**Oryza sativa CBP3, Serine carboxypeptidase 3 [P37891]**

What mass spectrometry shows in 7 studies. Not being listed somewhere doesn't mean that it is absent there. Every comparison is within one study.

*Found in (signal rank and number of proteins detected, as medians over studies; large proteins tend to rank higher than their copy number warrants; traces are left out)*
• shoot (Oryza sativa with Rhizoctonia solani) | rank 810 of 4300 (1 study)
• shoot | rank 820 of 4300 (1 study)
• leaf (Oryza sativa with Magnaporthe oryzae) | rank 920 of 2300 (1 study)
• leaf | rank 2300 of 6800 (4 studies, 1000 to 3600)
• anther | rank 1300 of 2000 (1 study)
• seedling | rank 2600 of 4200 (1 study)

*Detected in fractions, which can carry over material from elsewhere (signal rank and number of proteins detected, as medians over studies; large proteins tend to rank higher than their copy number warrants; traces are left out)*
• shoot, extracellular vesicles (Oryza sativa with Rhizoctonia solani) | rank 280 of 3300 (1 study)
• shoot, extracellular vesicles | rank 320 of 3900 (1 study)